## Danio rerio pls1 (Plastin-1 isoform X1)

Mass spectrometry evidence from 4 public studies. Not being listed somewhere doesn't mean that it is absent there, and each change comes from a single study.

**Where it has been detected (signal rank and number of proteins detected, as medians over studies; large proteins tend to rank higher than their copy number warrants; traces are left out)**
gut  rank 55 of 480 (1 study)
gastrointestinal tract  rank 400 of 1700 (1 study)
liver  rank 410 of 700 (1 study)
larval trunk  rank 3400 of 5700 (1 study)